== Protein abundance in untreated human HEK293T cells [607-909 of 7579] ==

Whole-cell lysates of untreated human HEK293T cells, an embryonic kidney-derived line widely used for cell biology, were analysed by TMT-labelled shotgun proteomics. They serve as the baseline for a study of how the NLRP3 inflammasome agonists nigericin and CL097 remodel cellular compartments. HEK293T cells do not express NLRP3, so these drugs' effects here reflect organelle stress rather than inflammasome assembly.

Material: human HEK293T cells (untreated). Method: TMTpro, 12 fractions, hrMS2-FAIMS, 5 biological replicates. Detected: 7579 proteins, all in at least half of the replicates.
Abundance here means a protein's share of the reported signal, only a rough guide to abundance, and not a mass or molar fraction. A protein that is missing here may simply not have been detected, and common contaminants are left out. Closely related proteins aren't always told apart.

607. Pescadillo homolog (PES1)	0.037%
608. Serine-threonine kinase receptor-associated protein (STRAP)	0.037%
609. Activator of basal transcription 1 (ABT1)	0.037%
610. Histidine--tRNA ligase, cytoplasmic (HARS1)	0.037%
611. SUMO-activating enzyme subunit 2 (UBA2)	0.037%
612. Hepatoma-derived growth factor (HDGF)	0.037%
613. ATP-dependent 6-phosphofructokinase, platelet type (PFKP)	0.037%
614. Cytochrome c oxidase assembly factor 7 (COA7)	0.037%
615. Hsp90 co-chaperone Cdc37 (CDC37)	0.037%
616. DNA mismatch repair protein Msh6 (MSH6)	0.037%
617. Coatomer subunit beta (COPB1)	0.037%
618. ATPase family gene 2 protein homolog A (AFG2A)	0.037%
619. Tubulin-specific chaperone E (TBCE)	0.037%
620. Aminoacyl tRNA synthase complex-interacting multifunctional protein 1 (AIMP1)	0.037%
621. Nuclear valosin-containing protein-like (NVL)	0.037%
622. Large ribosomal subunit protein eL30 (RPL30)	0.037%
623. Periphilin-1 (PPHLN1)	0.037%
624. Tyrosine-protein kinase BAZ1B (BAZ1B)	0.037%
625. Ribosomal L1 domain-containing protein 1 (RSL1D1)	0.037%
626. Ankyrin repeat and KH domain-containing protein 1 (ANKHD1)	0.037%
627. ELKS/Rab6-interacting/CAST family member 1 (ERC1)	0.036%
628. Inner centromere protein (INCENP)	0.036%
629. WD repeat-containing protein 44 (WDR44)	0.036%
630. 182 kDa tankyrase-1-binding protein (TNKS1BP1)	0.036%
631. cAMP-dependent protein kinase type I-alpha regulatory subunit (PRKAR1A)	0.036%
632. PDZ and LIM domain protein 5 (PDLIM5)	0.036%
633. Ataxin-2 (ATXN2)	0.036%
634. Ubiquitin carboxyl-terminal hydrolase 9X (USP9X)	0.036%
635. Protein AATF (AATF)	0.036%
636. Protein LZIC (LZIC)	0.036%
637. WD repeat-containing protein 3 (WDR3)	0.036%
638. Testin (TES)	0.036%
639. Eukaryotic translation initiation factor 3 subunit G (EIF3G)	0.036%
640. Profilin-2 (PFN2)	0.036%
641. Lamina-associated polypeptide 2, isoform alpha (TMPO)	0.036%
642. Malignant T-cell-amplified sequence 1 (MCTS1)	0.036%
643. Centrosomal protein of 170 kDa (CEP170)	0.036%
644. Cofilin-2 (CFL2)	0.036%
645. Polyribonucleotide nucleotidyltransferase 1, mitochondrial (PNPT1)	0.036%
646. DNA replication licensing factor MCM3 (MCM3)	0.036%
647. Centrosomal protein of 290 kDa (CEP290)	0.036%
648. Intraflagellar transport protein 74 homolog (IFT74)	0.036%
649. Nucleolar protein 58 (NOP58)	0.036%
650. Guanine nucleotide-binding protein G(I)/G(S)/G(O) subunit gamma-5 (GNG5)	0.036%
651. Trifunctional enzyme subunit alpha, mitochondrial (HADHA)	0.036%
652. E3 ubiquitin-protein ligase HUWE1 (HUWE1)	0.036%
653. RNA-binding protein 27 (RBM27)	0.036%
654. eIF5-mimic protein 2 (BZW1)	0.036%
655. COP9 signalosome complex subunit 3 (COPS3)	0.036%
656. DnaJ homolog subfamily B member 6 (DNAJB6)	0.036%
657. WW domain-binding protein 11 (WBP11)	0.035%
658. Probable ATP-dependent RNA helicase DDX6 (DDX6)	0.035%
659. BCL-6 corepressor (BCOR)	0.035%
660. 26S proteasome non-ATPase regulatory subunit 14 (PSMD14)	0.035%
661. cAMP-dependent protein kinase type II-alpha regulatory subunit (PRKAR2A)	0.035%
662. Heterogeneous nuclear ribonucleoprotein H3 (HNRNPH3)	0.035%
663. Large ribosomal subunit protein eL34 (RPL34)	0.035%
664. Vacuolar protein sorting-associated protein 4B (VPS4B)	0.035%
665. 26S proteasome regulatory subunit 4 (PSMC1)	0.035%
666. Oligoribonuclease, mitochondrial (REXO2)	0.035%
667. Importin subunit alpha-1 (KPNA2)	0.035%
668. Dynamin-1-like protein (DNM1L)	0.035%
669. Transcriptional repressor p66-alpha (GATAD2A)	0.035%
670. Basigin (BSG)	0.035%
671. ATP-dependent RNA helicase DHX15 (DHX15)	0.035%
672. Heat shock 70 kDa protein 14 (HSPA14)	0.035%
673. Golgi-associated PDZ and coiled-coil motif-containing protein (GOPC)	0.035%
674. CCR4-NOT transcription complex subunit 4 (CNOT4)	0.035%
675. Elongation factor G, mitochondrial (GFM1)	0.035%
676. Ubiquitin carboxyl-terminal hydrolase 14 (USP14)	0.035%
677. Scaffold attachment factor B2 (SAFB2)	0.035%
678. Probable ATP-dependent RNA helicase DDX41 (DDX41)	0.035%
679. Histone-binding protein RBBP4 (RBBP4)	0.035%
680. 26S proteasome non-ATPase regulatory subunit 11 (PSMD11)	0.035%
681. Calponin-3 (CNN3)	0.035%
682. Glycogen phosphorylase, liver form (PYGL)	0.035%
683. Unconventional myosin-VI (MYO6)	0.034%
684. Ubiquitin-like modifier-activating enzyme 6 (UBA6)	0.034%
685. Deoxyuridine 5'-triphosphate nucleotidohydrolase, mitochondrial (DUT)	0.034%
686. Coatomer subunit gamma-1 (COPG1)	0.034%
687. Small ribosomal subunit protein eS8 (RPS8)	0.034%
688. Peptidyl-prolyl cis-trans isomerase F, mitochondrial (PPIF)	0.034%
689. Serine/arginine-rich splicing factor 4 (SRSF4)	0.034%
690. Small ribosomal subunit protein mS27 (MRPS27)	0.034%
691. Nucleolar protein 56 (NOP56)	0.034%
692. General vesicular transport factor p115 (USO1)	0.034%
693. MAP7 domain-containing protein 3 (MAP7D3)	0.034%
694. Proteasome subunit alpha type-3 (PSMA3)	0.034%
695. DNA-directed RNA polymerase II subunit RPB2 (POLR2B)	0.034%
696. Fumarate hydratase, mitochondrial (FH)	0.034%
697. Signal recognition particle subunit SRP54 (SRP54)	0.034%
698. pre-mRNA 3' end processing protein WDR33 (WDR33)	0.034%
699. Ubiquitin-conjugating enzyme E2 T (UBE2T)	0.034%
700. CAP-Gly domain-containing linker protein 1 (CLIP1)	0.034%
701. eIF5-mimic protein 1 (BZW2)	0.034%
702. Growth factor receptor-bound protein 2 (GRB2)	0.034%
703. ATP-dependent RNA helicase DDX19B (DDX19B)	0.033%
704. (E3-independent) E2 ubiquitin-conjugating enzyme (UBE2O)	0.033%
705. U6 snRNA-associated Sm-like protein LSm4 (LSM4)	0.033%
706. E3 ubiquitin-protein ligase BRE1A (RNF20)	0.033%
707. Heterogeneous nuclear ribonucleoprotein U-like protein 1 (HNRNPUL1)	0.033%
708. Anillin (ANLN)	0.033%
709. THO complex subunit 2 (THOC2)	0.033%
710. Polypyrimidine tract-binding protein 3 (PTBP3)	0.033%
711. MAX gene-associated protein (MGA)	0.033%
712. La-related protein 7 (LARP7)	0.033%
713. Tubulin-folding cofactor B (TBCB)	0.033%
714. Tropomyosin alpha-1 chain (TPM1)	0.033%
715. HEAT repeat-containing protein 1 (HEATR1)	0.033%
716. WD repeat-containing protein 26 (WDR26)	0.033%
717. Twinfilin-1 (TWF1)	0.033%
718. Cystathionine gamma-lyase (CTH)	0.033%
719. Trifunctional enzyme subunit beta, mitochondrial (HADHB)	0.033%
720. Pyruvate dehydrogenase E1 component subunit beta, mitochondrial (PDHB)	0.033%
721. Replication factor C subunit 2 (RFC2)	0.033%
722. Ubiquitin-conjugating enzyme E2 variant 1 (UBE2V1)	0.033%
723. RNA cytosine C(5)-methyltransferase NSUN2 (NSUN2)	0.032%
724. Peptidyl-prolyl cis-trans isomerase-like 1 (PPIL1)	0.032%
725. Importin-9 (IPO9)	0.032%
726. Dihydrolipoyllysine-residue acetyltransferase component of pyruvate dehydrogenase complex, mitochondrial (DLAT)	0.032%
727. Succinate--CoA ligase [ADP/GDP-forming] subunit alpha, mitochondrial (SUCLG1)	0.032%
728. Crk-like protein (CRKL)	0.032%
729. Large ribosomal subunit protein uL30 (RPL7)	0.032%
730. ATP synthase F(1) complex subunit beta, mitochondrial (ATP5F1B)	0.032%
731. WD repeat and HMG-box DNA-binding protein 1 (WDHD1)	0.032%
732. Nuclear receptor corepressor 1 (NCOR1)	0.032%
733. Mitotic checkpoint protein BUB3 (BUB3)	0.032%
734. Scaffold attachment factor B1 (SAFB)	0.032%
735. Alpha-2-macroglobulin receptor-associated protein (LRPAP1)	0.032%
736. Leukotriene A-4 hydrolase (LTA4H)	0.032%
737. U3 small nucleolar RNA-associated protein 14 homolog A (UTP14A)	0.032%
738. Ras GTPase-activating protein-binding protein 2 (G3BP2)	0.032%
739. Coiled-coil domain-containing protein 86 (CCDC86)	0.032%
740. TBC1 domain family member 4 (TBC1D4)	0.032%
741. tRNA (guanine(37)-N(1))-methyltransferase (TRMT5)	0.032%
742. Proteasome subunit alpha type-1 (PSMA1)	0.032%
743. U4/U6 small nuclear ribonucleoprotein Prp31 (PRPF31)	0.032%
744. Coiled-coil and C2 domain-containing protein 1A (CC2D1A)	0.032%
745. Dynamin-3 (DNM3)	0.032%
746. Sodium/potassium-transporting ATPase subunit beta-3 (ATP1B3)	0.032%
747. Midasin (MDN1)	0.032%
748. Tumor protein D54 (TPD52L2)	0.032%
749. Insulin-like growth factor 2 mRNA-binding protein 3 (IGF2BP3)	0.032%
750. Replication factor C subunit 4 (RFC4)	0.032%
751. Splicing factor U2AF 35 kDa subunit (U2AF1)	0.032%
752. General transcription factor IIF subunit 2 (GTF2F2)	0.032%
753. MICOS complex subunit MIC60 (IMMT)	0.032%
754. Exosome complex component RRP40 (EXOSC3)	0.032%
755. Myosin-14 (MYH14)	0.032%
756. Protein SAAL1 (SAAL1)	0.032%
757. S-methyl-5'-thioadenosine phosphorylase (MTAP)	0.032%
758. RNA-binding protein NOB1 (NOB1)	0.031%
759. Splicing factor 3B subunit 6 (SF3B6)	0.031%
760. Large ribosomal subunit protein uL16 (RPL10)	0.031%
761. Ribosomal RNA processing protein 1 homolog B (RRP1B)	0.031%
762. Activating signal cointegrator 1 complex subunit 3 (ASCC3)	0.031%
763. Protein TASOR (TASOR)	0.031%
764. High mobility group protein B1 (HMGB1)	0.031%
765. Splicing factor 3B subunit 1 (SF3B1)	0.031%
766. TP53-binding protein 1 (TP53BP1)	0.031%
767. Pericentrin (PCNT)	0.031%
768. Aminopeptidase B (RNPEP)	0.031%
769. Proteasome subunit alpha type-7 (PSMA7)	0.031%
770. Kinectin (KTN1)	0.031%
771. Nascent polypeptide-associated complex subunit alpha, muscle-specific form (NACA)	0.031%
772. Malate dehydrogenase, cytoplasmic (MDH1)	0.031%
773. Mediator of DNA damage checkpoint protein 1 (MDC1)	0.031%
774. Ubiquitin carboxyl-terminal hydrolase isozyme L3 (UCHL3)	0.031%
775. CTP synthase 1 (CTPS1)	0.031%
776. Calpastatin (CAST)	0.031%
777. Thymocyte nuclear protein 1 (THYN1)	0.03%
778. WD repeat-containing protein 5 (WDR5)	0.03%
779. MKI67 FHA domain-interacting nucleolar phosphoprotein (NIFK)	0.03%
780. Pleiotropic regulator 1 (PLRG1)	0.03%
781. Phosphoserine aminotransferase (PSAT1)	0.03%
782. Aspartate--tRNA ligase, mitochondrial (DARS2)	0.03%
783. Ribosome biogenesis protein WDR12 (WDR12)	0.03%
784. SNW domain-containing protein 1 (SNW1)	0.03%
785. Intersectin-1 (ITSN1)	0.03%
786. Radixin (RDX)	0.03%
787. PDZ and LIM domain protein 1 (PDLIM1)	0.03%
788. Uveal autoantigen with coiled-coil domains and ankyrin repeats (UACA)	0.03%
789. E3 ubiquitin-protein ligase RAD18 (RAD18)	0.03%
790. Small nuclear ribonucleoprotein Sm D2 (SNRPD2)	0.03%
791. Beta-enolase (ENO3)	0.03%
792. Isocitrate dehydrogenase [NADP] cytoplasmic (IDH1)	0.03%
793. Pre-rRNA-processing protein TSR1 homolog (TSR1)	0.03%
794. Claspin (CLSPN)	0.03%
795. Tetratricopeptide repeat protein 1 (TTC1)	0.03%
796. S1 RNA-binding domain-containing protein 1 (SRBD1)	0.03%
797. Tyrosine-protein phosphatase non-receptor type 11 (PTPN11)	0.03%
798. Fatty acid-binding protein 5 (FABP5)	0.03%
799. Mesencephalic astrocyte-derived neurotrophic factor (MANF)	0.03%
800. Nuclear pore complex protein Nup98-Nup96 (NUP98)	0.03%
801. Band 4.1-like protein 2 (EPB41L2)	0.03%
802. Desmoglein-2 (DSG2)	0.03%
803. Lactoylglutathione lyase (GLO1)	0.029%
804. mRNA turnover protein 4 homolog (MRTO4)	0.029%
805. Ras-related C3 botulinum toxin substrate 1 (RAC1)	0.029%
806. High mobility group protein B2 (HMGB2)	0.029%
807. Genetic suppressor element 1 (GSE1)	0.029%
808. Ubiquitin carboxyl-terminal hydrolase 5 (USP5)	0.029%
809. Myosin phosphatase Rho-interacting protein (MPRIP)	0.029%
810. Small ribosomal subunit protein eS10 (RPS10)	0.029%
811. Integrator complex subunit 13 (INTS13)	0.029%
812. Xaa-Pro dipeptidase (PEPD)	0.029%
813. Mini-chromosome maintenance complex-binding protein (MCMBP)	0.029%
814. B-cell CLL/lymphoma 7 protein family member A (BCL7A)	0.029%
815. Glutamine--tRNA ligase (QARS1)	0.029%
816. Thymidylate kinase (DTYMK)	0.029%
817. Y-box-binding protein 3 (YBX3)	0.029%
818. KRR1 small subunit processome component homolog (KRR1)	0.029%
819. Sodium/potassium-transporting ATPase subunit alpha-3 (ATP1A3)	0.029%
820. Ran-binding protein 3 (RANBP3)	0.029%
821. Peptidyl-prolyl cis-trans isomerase D (PPID)	0.029%
822. Lymphoid-specific helicase (HELLS)	0.029%
823. Ribosomal protein eS27-like (RPS27L)	0.029%
824. Ribonucleoside-diphosphate reductase large subunit (RRM1)	0.029%
825. Small ribosomal subunit protein eS19 (RPS19)	0.029%
826. Ubiquitin carboxyl-terminal hydrolase 10 (USP10)	0.029%
827. Neurolysin, mitochondrial (NLN)	0.029%
828. Coiled-coil domain-containing protein 124 (CCDC124)	0.029%
829. Apoptosis inhibitor 5 (API5)	0.029%
830. Proteasome subunit beta type-7 (PSMB7)	0.029%
831. Craniofacial development protein 1 (CFDP1)	0.029%
832. Activity-dependent neuroprotector homeobox protein (ADNP)	0.029%
833. Set1/Ash2 histone methyltransferase complex subunit ASH2 (ASH2L)	0.029%
834. Clustered mitochondria protein homolog (CLUH)	0.029%
835. Charged multivesicular body protein 1a (CHMP1A)	0.029%
836. Signal recognition particle subunit SRP68 (SRP68)	0.029%
837. Glutaredoxin-3 (GLRX3)	0.029%
838. RRP12-like protein (RRP12)	0.029%
839. Microtubule-associated protein 1A (MAP1A)	0.029%
840. Importin-5 (IPO5)	0.029%
841. 26S proteasome non-ATPase regulatory subunit 3 (PSMD3)	0.029%
842. U3 small nucleolar ribonucleoprotein protein MPP10 (MPHOSPH10)	0.029%
843. Cingulin (CGN)	0.029%
844. Septin-7 (SEPTIN7)	0.029%
845. ADP-ribosylation factor-like protein 8B (ARL8B)	0.029%
846. ADP-ribosylation factor 3 (ARF3)	0.029%
847. Cell division cycle and apoptosis regulator protein 1 (CCAR1)	0.029%
848. GRB10-interacting GYF protein 2 (GIGYF2)	0.029%
849. Tight junction protein 2 (TJP2)	0.029%
850. Death-inducer obliterator 1 (DIDO1)	0.029%
851. Myb-binding protein 1A (MYBBP1A)	0.029%
852. Bcl-2-like protein 2 (BCL2L2)	0.028%
853. DNA ligase 3 (LIG3)	0.028%
854. ATP-dependent RNA helicase DHX30 (DHX30)	0.028%
855. ATPase GET3 (GET3)	0.028%
856. Thioredoxin-like protein 1 (TXNL1)	0.028%
857. Protein transport protein Sec16A (SEC16A)	0.028%
858. DNA repair protein XRCC1 (XRCC1)	0.028%
859. Protein PALS2 (PALS2)	0.028%
860. Ras-related protein Rab-7a (RAB7A)	0.028%
861. High mobility group protein HMG-I/HMG-Y (HMGA1)	0.028%
862. Centrosome-associated protein 350 (CEP350)	0.028%
863. Superoxide dismutase [Mn], mitochondrial (SOD2)	0.028%
864. Chromosome alignment-maintaining phosphoprotein 1 (CHAMP1)	0.028%
865. THO complex subunit 4 (ALYREF)	0.028%
866. Beta-catenin-like protein 1 (CTNNBL1)	0.028%
867. Cleavage and polyadenylation specificity factor subunit 6 (CPSF6)	0.028%
868. Cullin-1 (CUL1)	0.028%
869. CCAAT/enhancer-binding protein zeta (CEBPZ)	0.028%
870. 26S proteasome regulatory subunit 8 (PSMC5)	0.028%
871. Protein PML (PML)	0.028%
872. Splicing factor 1 (SF1)	0.028%
873. Flap endonuclease 1 (FEN1)	0.028%
874. Serine/threonine-protein phosphatase 2A catalytic subunit beta isoform (PPP2CB)	0.028%
875. Myristoylated alanine-rich C-kinase substrate (MARCKS)	0.028%
876. Methionine synthase (MTR)	0.028%
877. CUGBP Elav-like family member 1 (CELF1)	0.028%
878. Large ribosomal subunit protein eL32 (RPL32)	0.028%
879. Transforming acidic coiled-coil-containing protein 3 (TACC3)	0.028%
880. Pre-mRNA-splicing factor RBM22 (RBM22)	0.028%
881. Junction plakoglobin (JUP)	0.028%
882. Xaa-Pro aminopeptidase 1 (XPNPEP1)	0.028%
883. Copine-1 (CPNE1)	0.028%
884. V-type proton ATPase catalytic subunit A (ATP6V1A)	0.028%
885. ATP-dependent RNA helicase DHX8 (DHX8)	0.028%
886. Proteasome activator complex subunit 3 (PSME3)	0.028%
887. Vacuolar protein sorting-associated protein 35 (VPS35)	0.027%
888. Metastasis-associated protein MTA1 (MTA1)	0.027%
889. Box C/D snoRNA protein 1 (ZNHIT6)	0.027%
890. Septin-2 (SEPTIN2)	0.027%
891. Microtubule-associated protein RP/EB family member 1 (MAPRE1)	0.027%
892. Chromodomain-helicase-DNA-binding protein 8 (CHD8)	0.027%
893. Replication protein A 32 kDa subunit (RPA2)	0.027%
894. Transcriptional regulator ATRX (ATRX)	0.027%
895. Zinc finger CCCH domain-containing protein 14 (ZC3H14)	0.027%
896. Leucine zipper transcription factor-like protein 1 (LZTFL1)	0.027%
897. 5'-nucleotidase domain-containing protein 1 (NT5DC1)	0.027%
898. Probable rRNA-processing protein EBP2 (EBNA1BP2)	0.027%
899. Catenin alpha-1 (CTNNA1)	0.027%
900. Charged multivesicular body protein 2b (CHMP2B)	0.027%
901. Large ribosomal subunit protein eL38 (RPL38)	0.027%
902. Splicing regulator SDE2 (SDE2)	0.027%
903. Peptidyl-prolyl cis-trans isomerase NIMA-interacting 4 (PIN4)	0.027%
904. Nuclear pore complex protein Nup133 (NUP133)	0.027%
905. MICOS complex subunit MIC19 (CHCHD3)	0.027%
906. NADH dehydrogenase [ubiquinone] flavoprotein 1, mitochondrial (NDUFV1)	0.027%
907. 3'(2'),5'-bisphosphate nucleotidase 1 (BPNT1)	0.027%
908. AP-3 complex subunit mu-1 (AP3M1)	0.027%
909. Translation machinery-associated protein 7 (TMA7)	0.027%